# Sus scrofa QKI, KH domain-containing RNA-binding protein QKI

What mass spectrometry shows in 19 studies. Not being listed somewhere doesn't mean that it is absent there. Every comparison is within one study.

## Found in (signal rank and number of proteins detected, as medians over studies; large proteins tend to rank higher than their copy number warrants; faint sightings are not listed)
  lung | #910 of 4600 (1 study)
  granulosa cells | #980 of 3700 (2 studies, 700 to 1300)
  caudate nucleus | #1400 of 5100 (1 study)
  lung | #1300 of 4200 (2 studies, 1100 to 1500)
  longissimus dorsi muscle | #1400 of 5100 (1 study)
  pancreatic ductal organoids | #1900 of 8300 (1 study)
  right atrium | #1600 of 5200 (1 study)
  right ventricle | #1600 of 5000 (1 study)
  left atrium | #1600 of 5200 (1 study)
  left ventricle | #1600 of 5000 (1 study)
  airway leukocytes | #1100 of 2400 (1 study)
  heart | #970 of 1700 (1 study)
  lung lower lobe | #1300 of 3200 (1 study)
  lung upper lobe | #1300 of 2900 (1 study)
  heart left ventricle | #1500 of 3500 (1 study)
  liver | #1900 of 5600 (1 study)
  cerebral cortex | #1800 of 4600 (1 study)
  anterior pituitary cells | #2100 of 6400 (1 study)
  endometrium | #1900 of 5100 (1 study)
  peripheral blood mononuclear cells | #1500 of 2800 (1 study)
  muscle satellite cells | #1500 of 2700 (1 study)
  pancreas | #3600 of 6500 (2 studies, 3500 to 3700)

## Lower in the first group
  6 months vs 0 months old, large-body Lijiang pigs — longissimus dorsi muscle of large-body Lijiang pigs — 2.2x (n=3)
  6 months vs 0 months old, small-body Lijiang pigs — longissimus dorsi muscle of small-body Lijiang pigs — 2.1x (n=3)